# Danio rerio bub3, Mitotic checkpoint protein BUB3

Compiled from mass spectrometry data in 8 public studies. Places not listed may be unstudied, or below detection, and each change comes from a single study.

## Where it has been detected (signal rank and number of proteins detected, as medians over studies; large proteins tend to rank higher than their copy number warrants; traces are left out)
  PAC2 cells: rank 770 of 6400 (1 study)
  embryo: rank 610 of 2700 (2 studies, 370 to 850)
  endothelial cells: rank 1000 of 2000 (1 study)
  liver: rank 2200 of 5200 (1 study)
  atrium: rank 2400 of 5300 (1 study)
  ventricle: rank 2500 of 5000 (1 study)
  sperm: rank 2500 of 4700 (1 study)
  larval trunk: rank 3100 of 5700 (1 study)

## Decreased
  day 28 (late stationary phase) vs day 4 (early exponential phase) — zebrafish PAC2 embryonic cell line cultured cells — 1.6× (n=3)